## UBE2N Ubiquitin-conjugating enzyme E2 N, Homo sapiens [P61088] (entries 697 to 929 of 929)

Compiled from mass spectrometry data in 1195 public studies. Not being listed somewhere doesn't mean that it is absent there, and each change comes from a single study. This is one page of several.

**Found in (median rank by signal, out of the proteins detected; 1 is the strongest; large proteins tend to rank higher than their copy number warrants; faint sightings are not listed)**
* 3D bone model  no. 2200 of 3300 (1 study)
* iPSC-derived cardioids  no. 3100 of 4600 (1 study)

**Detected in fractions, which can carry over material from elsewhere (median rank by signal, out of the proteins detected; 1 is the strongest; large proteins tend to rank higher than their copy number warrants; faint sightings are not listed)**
* fetal cortex cerebroids, soluble ECM fraction  no. 130 of 2800 (1 study)
* foreskin fibroblasts, cytoplasm  no. 200 of 5900 (1 study)
* HEK293 cells, culture medium  no. 150 of 2500 (1 study)
* HD-MB03 cells, nucleus  no. 150 of 2200 (1 study)
* HEK293F cells, cytoplasm  no. 240 of 5700 (1 study)
* tumoroids, culture medium  no. 94 of 760 (1 study)
* NB-EBC1 cells, plasma membrane  no. 240 of 5000 (1 study)
* LoVo cells, culture medium  no. 170 of 2100 (1 study)
* apoptotic bodies, extracellular vesicles  no. 170 of 2200 (1 study)
* MCF7 cells, extracellular vesicles  no. 210 of 2600 (1 study)
* brain, total lysate  no. 140 of 1100 (1 study)
* retina, RIPA buffer extract  no. 290 of 4600 (1 study)
* lung, soluble fraction  no. 210 of 2300 (1 study)
* NBL-S cells, plasma membrane  no. 310 of 4800 (1 study)
* NLF cells, plasma membrane  no. 300 of 4300 (1 study)
* COLO 205 cells, culture medium  no. 220 of 2200 (1 study)
* HT-29 cells, culture medium  no. 220 of 2200 (1 study)
* WI-26 fibroblasts, culture medium  no. 210 of 2000 (1 study)
* Caco-2 cells, culture medium  no. 230 of 2100 (2 studies, 210 to 250)
* brain microvascular endothelial cells, culture medium  no. 210 of 1700 (1 study)
* HEK293T cells, lysosomes  no. 270 of 2700 (1 study)
* SH-SY5Y cells, plasma membrane  no. 370 of 4600 (1 study)
* HCT116 cells, culture medium  no. 270 of 2400 (2 studies, 220 to 320)
* MEG-01 cells, secretome  no. 280 of 2300 (1 study)
* iPSC-derived motor neurons, synaptosomes  no. 330 of 3300 (1 study)
* HEK293 cells, cytosol  no. 270 of 2200 (2 studies, 250 to 290)
* SW480 cells, culture medium  no. 280 of 2200 (1 study)
* breast cancer cell lines, culture medium  no. 250 of 1500 (1 study)
* MCF10A cells, extracellular vesicles  no. 240 of 1300 (2 studies, 160 to 320)
* IMR-90 cells, soluble fraction  no. 560 of 7100 (1 study)
* HepG2 cells, culture medium  no. 220 of 1100 (1 study)
* C-33 A cells, cytoplasm  no. 330 of 2300 (1 study)
* fetal cortex cerebroids, cellular CHAPS-soluble fraction  no. 360 of 2700 (1 study)
* fibroblasts, cytosol (Homo sapiens with Murine respirovirus)  no. 540 of 5900 (1 study)
* fibroblasts, cytosol  no. 550 of 6100 (1 study)
* NB-19 cells, culture medium  no. 190 of 750 (1 study)
* SK-N-BE(2)-C cells, plasma membrane  no. 500 of 4900 (1 study)
* BLaER1 cells, chromatin  no. 490 of 4800 (1 study)
* MDA-MB-231 cells, extracellular vesicles  no. 300 of 1800 (5 studies, 100 to 420)
* iPSC-derived astrocytes, extracellular vesicles  no. 430 of 3600 (1 study)
* angular gyrus, sarkosyl-insoluble fraction  no. 630 of 7500 (1 study)
* hippocampus, RIPA buffer extract  no. 480 of 4200 (1 study)
* Kelly cells, plasma membrane  no. 440 of 3400 (1 study)
* white matter, extracellular vesicles  no. 450 of 3500 (1 study)
* iPSC-derived astrocytes, extracellular vesicles (Homo sapiens with JC polyomavirus)  no. 460 of 3600 (1 study)
* Kelly cells, culture medium  no. 200 of 690 (1 study)
* C91/PL cells, virions (Homo sapiens with Human T-lymphotropic virus 1)  no. 350 of 2100 (1 study)
* HIPEC cells, extracellular vesicles (Homo sapiens with Human betaherpesvirus 5)  no. 370 of 2300 (1 study)
* JEG-3 cells, extracellular vesicles (Homo sapiens with Zika virus)  no. 310 of 1600 (1 study)
* glioblastoma cells, culture medium  no. 380 of 2300 (2 studies, 340 to 410)
* HIPEC cells, extracellular vesicles  no. 380 of 2200 (1 study)
* THP-1 macrophages, culture medium  no. 280 of 1200 (1 study)
* NGP cells, plasma membrane  no. 590 of 5500 (1 study)
* dental pulp stem cells, culture medium  no. 380 of 2300 (1 study)
* cerebral cortex, synaptosomes  no. 230 of 840 (1 study)
* engineered vascular tissue, soluble extract  no. 750 of 8100 (1 study)
* MDA-MB-231 cells, culture medium  no. 400 of 2300 (4 studies, 66 to 760)
* HT-29 cells, extracellular vesicles  no. 410 of 2300 (1 study)
* HS-5 cells, culture medium  no. 380 of 1900 (1 study)
* MIA PaCa-2 cells, culture medium  no. 440 of 2500 (1 study)
* iPSC-derived cardiomyocytes, culture medium  no. 340 of 1500 (1 study)
* NCI-H2081 cells, culture medium  no. 340 of 1400 (1 study)
* HCT116 cells, membranes  no. 560 of 3800 (1 study)
* HEK293 cells, mitochondria  no. 760 of 6900 (3 studies, 560 to 860)
* stem cells from human exfoliated deciduous teeth, culture medium  no. 420 of 2100 (1 study)
* angular gyrus, Sarkosyl-soluble fraction  no. 580 of 4000 (1 study)
* urine, extracellular vesicles  no. 430 of 2200 (4 studies, 290 to 770)
* bone marrow mesenchymal stromal cells, culture medium  no. 410 of 1900 (1 study)
* NCI-H358 cells in decellularized lung scaffold, extracellular matrix extract (Homo sapiens with Rattus norvegicus)  no. 510 of 3000 (1 study)
* AsPC-1 cells, culture medium  no. 350 of 1300 (1 study)
* seminal plasma, extracellular vesicles  no. 450 of 2200 (1 study)
* LoVo cells, extracellular vesicles  no. 430 of 2000 (1 study)
* vascular smooth muscle cells, extracellular vesicles  no. 600 of 3900 (1 study)
* NCCIT cells, membranes  no. 590 of 3400 (1 study)
* platelets, secretome  no. 440 of 1900 (1 study)
* H2228 cells, culture medium  no. 370 of 1300 (1 study)
* fetal cortex cerebroids, insoluble extracellular matrix fraction  no. 520 of 2500 (1 study)
* PANC-1 cells, extracellular vesicles  no. 520 of 2500 (1 study)
* HCT116 cells, nucleus  no. 620 of 3500 (1 study)
* PLB-985 cells, extracellular vesicles (Homo sapiens with Aspergillus fumigatus)  no. 410 of 1500 (1 study)
* JEG-3 cells, extracellular vesicles  no. 430 of 1600 (1 study)
* PANC-1 cells, culture medium  no. 420 of 1600 (1 study)
* retina, lysis buffer extract  no. 710 of 4400 (1 study)
* PLB-985 cells, extracellular vesicles  no. 410 of 1500 (1 study)
* K562 cells, lysosomal insoluble fraction  no. 640 of 3600 (1 study)
* Jurkat cells, extracellular vesicles  no. 670 of 3600 (1 study)
* pancreatic cancer cell lines, culture medium  no. 720 of 4100 (1 study)
* HEK293 cells, soluble fraction  no. 740 of 4300 (1 study)
* virions (Zaire ebolavirus with Homo sapiens)  no. 660 of 3300 (1 study)
* HEK293T cells, FUS droplets  no. 560 of 2400 (1 study)
* amniotic fluid, extracellular vesicles  no. 740 of 4100 (2 studies, 590 to 890)
* HCT116 cells, cytoplasm  no. 640 of 3000 (2 studies, 630 to 640)
* U2OS cells, mitochondrial membranes  no. 720 of 3600 (1 study)
* IMR-5 cells, plasma membrane  no. 810 of 4500 (1 study)
* U2OS cells, mitochondria-enriched membranes  no. 760 of 3900 (1 study)
* nasal epithelial cells, mucus  no. 770 of 4000 (1 study)
* SiHa cells, cytoplasm  no. 570 of 2200 (1 study)
* HNSCC cell lines, culture medium  no. 680 of 3000 (1 study)
* bronchial epithelial cells, mucus  no. 800 of 4000 (1 study)
* engineered vascular tissue, ECM-enriched extract (guanidine)  no. 1100 of 7800 (1 study)
* HPDE cells, culture medium  no. 570 of 2000 (1 study)
* mesenchymal stromal cells, extracellular vesicles  no. 610 of 2200 (1 study)
* ASC52telo cells, extracellular vesicles  no. 840 of 3700 (1 study)
* virions (Human betaherpesvirus 5 with Homo sapiens)  no. 750 of 2800 (1 study)
* lung cancer cell lines, culture medium  no. 920 of 4100 (1 study)
* PC-3 cells, extracellular vesicles  no. 860 of 3600 (1 study)
* SK-N-AS cells, plasma membrane  no. 950 of 4400 (1 study)
* HEK293T cells, mitochondria  no. 780 of 2900 (1 study)
* HEK293T cells, microsomes  no. 1100 of 5600 (1 study)
* hippocampus, lysis buffer extract  no. 1000 of 4300 (1 study)
* A549 cells, late endosomes (Homo sapiens with Influenza A virus)  no. 1400 of 7200 (1 study)
* LAPC-4 cells, extracellular vesicles  no. 1200 of 5600 (1 study)
* LNCaP cells, extracellular vesicles  no. 1000 of 3800 (1 study)
* K562 cells, NP-40-soluble fraction  no. 1200 of 5400 (1 study)
* colorectal cancer cell lines, culture medium  no. 1100 of 4100 (1 study)
* HEK293F cells, nucleus  no. 1200 of 5100 (1 study)
* K562 cells, lysosomes  no. 1100 of 3700 (1 study)
* A549 cells, early endosomes (Homo sapiens with Influenza A virus)  no. 1500 of 7400 (1 study)
* kidney organoids, cellular fraction  no. 1200 of 4100 (1 study)
* cancer-associated fibroblasts, culture medium  no. 1200 of 4100 (1 study)
* brain white matter, myelin  no. 1300 of 4600 (1 study)
* fibroblasts, organelles (Homo sapiens with Murine respirovirus)  no. 1600 of 6700 (1 study)
* fibroblasts, organelles  no. 1600 of 6700 (1 study)
* HBEC34-KT cells, culture medium  no. 1500 of 5000 (1 study)
* cerebral cortex, microvessels  no. 1700 of 6100 (1 study)
* IMR-90 cells, insoluble fraction  no. 1900 of 7300 (1 study)

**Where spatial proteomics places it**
* cytosol  U2OS cells, HFFF2 cells, HEK293 cells, SGBS adipocytes, SGBS preadipocytes, THP-1 cells, iNeurons, A549 cells
* cytoplasm  MRC-5 cells, fibroblasts

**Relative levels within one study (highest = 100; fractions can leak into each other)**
* haematopoietic and lymphoid cancer cell lines 100, autonomic ganglia cancer cell lines 67, urinary tract cancer cells 59, large intestine cancer cell lines 58, down to biliary tract cancer cell lines 26
* NB4 cells 100, SD-1 cells 82, ML-2 cells 70, SET-2 cells 68, down to MM6 cells 26
* vertebra 100, skull 82, pelvis 35
* RPE1 cells 100, HEK293T cells 70, HCT116 cells 61, U2OS cells 50
* pancreatic cancer cell lines culture medium 100, lung cancer cell lines culture medium 80, cancer-associated fibroblasts culture medium 57, colorectal cancer cell lines culture medium 57
* PANC-1 cells 100, PANC-1 and stellate cell co-culture 93, pancreatic stellate cells 26
* NIH:OVCAR-3 cells 100, SK-OV-3 cells 96, A2780 cells 95, ES-2 cells 89, down to IGROV1 cells 34
* red blood cells 100, reticulocytes 45, bone marrow reticulocytes 26
* gastric tumor tissue immune cells 100, gastric tumor stroma 76, gastric tumor tissue 36
* fractions of neural stem cells: cytosol 100, whole 97, nucleus 45
* fractions of HEK293T cells: whole 100, microsomes 85, REEP5-positive ER membrane vesicles 44
* fractions of HEK293T cells: whole 100, microsomes 57, SEC61b-positive ER membrane vesicles 54

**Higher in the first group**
* PeS-9 (4 µM, 48 h) vs DMSO vehicle, in human 22Rv1 prostate cancer cells: 1.6x (n=3)
* 22Rv1 prostate cancer cells vs benign RWPE-1 cells, both in MEM, in human 22Rv1 prostate cancer cells vs human RWPE-1 benign prostate epithelial cells: 1.5x (n=3)
* 24 h after induction vs uninduced, both DMSO vehicle, in chromatin fraction of human BLaER1 cells: 1.9x (n=3)
* 7 days storage vs immediate processing, citrate tube, in large extracellular vesicles isolated from blood plasma of healthy adults: 12x (n=3)
* SARS-CoV-2 infection (24 h) vs mock, in human Calu-3 cells: 2x (n=3)
* day 70 vs day 0 of differentiation, in human cerebral organoids derived from stem cells: 1.6x (n=4)
* day 120 vs day 0 of differentiation, in human cerebral organoids derived from stem cells: 1.6x (n=4)
* subarachnoid hemorrhage vs control, in cerebrospinal fluid from human patients: 2.4x (n=4)
* chloroquine vs untreated, both DDI2 knockout, in human Hap1 cells: 1.3x (n=2)
* MG132 vs DMSO in cysteine-free medium, in human HEK293T cells: 1.5x (n=4)
* HNF4A DNA-binding domain deletion vs wild type, at day 16, in immature hepatocytes (day 16 of differentiation) derived from human embryonic stem cells: 1.8x (n=4)
* Zika virus infection vs mock, in empty-vector control cells, in human Huh7.5 hepatoma cells transduced with lentivirus: 2.4x (n=4)
* dengue virus 2 infection vs mock, in empty-vector control cells, in human Huh7.5 hepatoma cells transduced with lentivirus: 2x (n=5)
* replicative senescent vs proliferative, in NP-40-insoluble fraction of human IMR90 lung fibroblasts: 1.6x (n=4)
* MYLIP knockdown vs non-targeting control, in lysosomes isolated by Lyso-IP from human K562 CRISPRi cells (total lysosomal extract): 1.4x (n=3)
* ATP6V1E1 knockdown vs non-targeting control, in lysosomes isolated by Lyso-IP from human K562 CRISPRi cells (total lysosomal extract): 2.4x (n=3)
* palbociclib (7 days) vs DMSO, in serum-free culture medium of human MDA-MB-231 breast cancer cells: 1.7x (n=3)
* formalin-fixed paraffin-embedded vs fresh frozen preservation, in WHO grade I meningioma tumour tissue from patients: 3.1x (n=8)
* PMA (96 h) vs untreated, in human MO3.13 oligodendroglial cell line: 1.5x (n=3)
* pancreatoblastoma vs normal, in formalin-fixed paraffin-embedded pancreas tissue from people: 1.6x (n=9)
* erythrocytes vs circulating reticulocytes, in human erythrocytes isolated from peripheral blood vs human circulating reticulocytes isolated from peripheral blood: 2.1x (n=4)
* 10 µM TBBPS vs DMSO (4 days), in in vitro differentiated human SGBS adipocytes: 2x (n=4)
* 10 µM TCBPS vs DMSO (4 days), in in vitro differentiated human SGBS adipocytes: 1.8x (n=4)
* 10 µM TBBPS vs DMSO (8 days), in in vitro differentiated human SGBS adipocytes: 1.7x (n=4)
* 10 µM TCBPS vs DMSO (8 days), in in vitro differentiated human SGBS adipocytes: 1.5x (n=4)
* leiomyosarcoma vs undifferentiated pleomorphic sarcoma, in formalin-fixed paraffin-embedded soft tissue sarcoma tumours from patients: 1.5x (n=10)
* stage T1 grade 2-3 vs stage Ta grade 1 tumours, in urothelial bladder cancer tissue from patients: 4.9x (n=6)
* stage T2-T3 grade 3 vs stage Ta grade 1 tumours, in urothelial bladder cancer tissue from patients: 5.6x (n=6)

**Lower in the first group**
* EBV infection (7 days) vs uninfected, in primary B cells isolated from human peripheral blood and cultured: 1.3x (n=3)
* EBV infection (28 days) vs uninfected, in primary B cells isolated from human peripheral blood and cultured: 1.3x (n=3)
* bone marrow (immature) reticulocytes vs circulating reticulocytes, in human bone marrow reticulocytes vs human circulating reticulocytes isolated from peripheral blood: 1.7x (n=4)
* 60 days of differentiation vs undifferentiated stem cells, in human neocortex-derived neuroepithelial stem cell cultures: 1.7x (n=3)
* neoplastic parenchyma vs histologically healthy acinar parenchyma, in microdissected parenchymal regions of pancreas from pancreatic ductal adenocarcinoma patients: 2x (n=9)
* LYSET knockout vs wild type, in lysosomes purified from human HEK293T cells: 3.9x (n=3)
* MG132 (from 2 h after infection) vs no MG132, in vaccinia virus infection at 12 h, in human HFFF-TERT fibroblasts: 1.6x (n=3)
* 50 µM mitragynine (24 h) vs DMSO vehicle, in human HT-29 colorectal adenocarcinoma cells: 1.7x (n=5)
* induced hepatocytes vs iPSCs, both control, in induced hepatocytes differentiated from human iPSCs in culture vs human induced pluripotent stem cells: 1.7x (n=5)
* Ngn2-induced neurons (18 days) vs hiPSCs, in human hiPSC-derived Ngn2-induced neurons vs human hiPSCs: 1.7x (n=2)
* day 5 vs day 0 of doxycycline-induced NGN3 differentiation, in human NGN3-inducible iPSC-derived neurons (NGN3m line) differentiated in culture: 1.8x (n=3)
* day 5 vs day 3 of doxycycline-induced NGN3 differentiation, in human NGN3-inducible iPSC-derived neurons (NGN3m line) differentiated in culture: 1.8x (n=3)
* HSV-1 (MOI 1, 5 days) vs mock infection, in human iPSC-derived (KOLF2.1J) neurons differentiated for 21 days: 1.7x (n=3)
* day 7 of differentiation vs day 0 iPSCs, in human Ff-I01 iPSCs differentiated into hepatocyte-like cells in 2D culture: 2x (n=3)
* day 9 of differentiation vs day 0 iPSCs, in human Ff-I01 iPSCs differentiated into hepatocyte-like cells in 2D culture: 2x (n=3)
* day 11 of differentiation vs day 0 iPSCs, in human Ff-I01 iPSCs differentiated into hepatocyte-like cells in 2D culture: 2.6x (n=3)
* day 13 of differentiation vs day 0 iPSCs, in human Ff-I01 iPSCs differentiated into hepatocyte-like cells in 2D culture: 3x (n=3); this study has 2 more such comparisons
* 100 nM CG-428 (2 h) vs DMSO, in human KM-12 colorectal cancer cells: 1.5x (n=3)
* co-culture with MDA-MB-231 cells (24 h, Transwell) vs culture alone, in human MCF7 breast cancer cells: 1.4x (n=3)
* co-culture with neural progenitor cells vs spheroids alone, in human MCF-7 breast cancer cells FACS-sorted from 3D spheroids: 1.6x (n=4)
* doxycycline-induced EWSR1-FLI1 knockdown vs untreated, in human MHH-ES-1 Ewing sarcoma cells with doxycycline-inducible EWSR1-FLI1 shRNA: 1.6x (n=3)
* PRLX-93936 (500 nM, 10 h) vs DMSO, in human PANC-1 pancreatic cancer cells: 1.6x (n=3)
* 500 nM brequinar (7 days) vs DMSO, in human PaTu-8902 pancreatic cancer cells: 1.7x (n=3)
* doxycycline-induced EWSR1-FLI1 knockdown vs untreated, in human RD-ES Ewing sarcoma cells with doxycycline-inducible EWSR1-FLI1 shRNA: 2x (n=3)
* day 8 vs day 0 of neuronal induction, 3D culture, in human ReNcell neural stem cells differentiated into neurons: 1.4x (n=2)
* day 18 vs day 0 of neuronal induction, 3D culture, in human ReNcell neural stem cells differentiated into neurons: 1.7x (n=2)
* retinoic acid in 10% FBS for 6 days vs undifferentiated, in human SH-SY5Y neuroblastoma cells: 1.6x (n=3)
* abrocitinib 4 weeks vs before treatment, lesional skin, in skin tape strips from adults with moderate-to-severe atopic dermatitis, abrocitinib arm: 1.8x (n=11)
* oxaliplatin vs untreated, both with OGT knockdown, in human SW620 colorectal cancer cells: 1.8x (n=3)

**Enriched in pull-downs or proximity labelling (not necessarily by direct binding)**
* FLAG-AK2 pull-down vs empty vector pull-down, both SDA crosslinked in cells, in anti-FLAG pull-downs from human 293 cells transfected with FLAG-AK2 vs anti-FLAG pull-downs from human 293 cells transfected with empty vector: 3.1x (n=3)
* BirA*-GR pull-down vs BirA* alone, both with dexamethasone, in BioID streptavidin pull-downs of BirA*-GR from human Flp-In T-REx 293 cells vs streptavidin pull-downs of BirA* control from human Flp-In T-REx 293 cells: 160x (n=2)
* BirA*-GR pull-down vs BirA* alone, both vehicle-treated, in BioID streptavidin pull-downs of BirA*-GR from human Flp-In T-REx 293 cells vs streptavidin pull-downs of BirA* control from human Flp-In T-REx 293 cells: 260x (n=2)
* APEX2-ULK1 vs APEX2 alone, both with FIP200 siRNA, in APEX2 proximity-labelling streptavidin pull-downs from human HEK293 Flp-In T-REx cells: 2.5x (n=3)
* ubiquitin pull-down vs empty beads, in Strep-Tactin pull-downs from human HEK293T cell lysate: 110x (n=3)
* TOMM22-FLAG pull-down vs empty vector pull-down, in anti-FLAG pull-downs from mitochondria of human HEK293T cells: 3.3x (n=4)
* Ac4GalNAz-labelled pull-down vs vehicle (DMSO) pull-down, in streptavidin pull-downs of newly synthesized extracellular matrix proteins from human NCI-H358 lung carcinoma cells grown in decellularized rat lung scaffolds: 2.1x (n=3)

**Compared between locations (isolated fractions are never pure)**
* density fraction 7 (mitochondria-enriched EVs) vs fraction 4 (endo-lysosomal-enriched EVs), in extracellular vesicles isolated by density gradient from postmortem brain tissue of individuals with Alzheimer's disease: 1.6x lower (n=8)
* density fraction 8 vs fraction 1, in extracellular vesicles isolated by density gradient from postmortem brain tissue of individuals with Alzheimer's disease: 1.9x lower (n=5)
* nucleus vs cytosol, resting cells, in Homo sapiens CD4+ T cells: 5x lower (n=3)
* membrane/organelle fraction vs cytosol, resting cells, in Homo sapiens CD4+ T cells: 4.3x lower (n=3)
* isolated cerebral vessels vs bulk cortical tissue, in cortical brain tissue of healthy adult humans: 5.2x lower (n=4)
* nuclear vs cytoplasmic fraction, mock-infected, in Homo sapiens foreskin fibroblasts: 14x lower (n=3)
* tumor cell regions vs cancer-associated fibroblast regions, in Homo sapiens: 2.1x lower (n=3)
* HBMEC/ciB vs hCMEC/D3 plasma membrane, in Homo sapiens plasma membrane: 1.7x higher (n=3)
* nuclear fraction vs cytoplasmic fraction, in Homo sapiens HEK293F cells: 5.3x lower (n=4)
* microsomes vs cell lysate, in human HEK293T cells expressing cleavable epitope-tagged SEC61b: 1.7x lower (n=3)
* KURAMOCHI vs CAOV3 cells, in Homo sapiens: 1.6x higher (n=6)
* liver sinusoidal endothelial cells vs hepatocytes, in Homo sapiens: 2.3x higher (n=3)
* MoVes vs small EVs, in extracellular vesicles from human MDA-MB-231 breast cancer cells: 1.6x higher (n=3)
* nucleus vs whole cell input, in human neural stem cells: 1.9x lower (n=4)
* nucleus vs cytosol, in human neural stem cells: 2.2x lower (n=4)
* stroma vs tumor epithelium, in Homo sapiens: 1.6x higher (n=15)
* PC3 vs 22RV1 cells, both vehicle controls in full medium, in Homo sapiens: 2.2x lower (n=2)
* skull vs pelvis, in Homo sapiens: 2.4x higher (n=15)
* small membrane-bound remnants vs cell lysate, in human SW480 colorectal cancer cells: 2.1x lower (n=3)

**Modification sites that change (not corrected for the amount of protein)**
* K68 ubiquitylation (GlyGly on lysine) (P61088): atrial fibrillation vs sinus rhythm, in left atrial appendage tissue of patients undergoing cardiac valve surgery: 1.7x lower (n=3)
* K68 ubiquitination (diGly remnant on lysine) (P61088): CCNF knockout vs wild type, in human SH-SY5Y cells: 1.6x lower (n=4)
* K74 acetylation (P61088): HDAC3 knockout with catalytically inactive HDAC3 vs wild type, in human HAP1 cells: 1.4x lower (n=3)
* K74 ubiquitination (diGly remnant on lysine) (P61088): CCNF knockout vs wild type, in human SH-SY5Y cells: 1.7x lower (n=4)
* K92 acetylation (P61088): HDAC3 knockout with catalytically inactive HDAC3 vs wild type, in human HAP1 cells: 1.8x lower (n=3)
* K94 ubiquitination (GlyGly on lysine) (P61088): serpinc1 overexpression vs control lentivirus, in human HepG2 cells stably transduced with lentivirus: 2.9x lower (n=3)
* K94 ubiquitination (diGly remnant on lysine) (P61088): CCNF knockout vs wild type, in human SH-SY5Y cells: 1.7x lower (n=4)
* Y34 phosphotyrosine (P61088): ETC-159 (56 h) vs vehicle, in orthotopic xenograft tumours of human HPAF-II pancreatic cancer cells in NSG mice: quantified only in vehicle (n=5)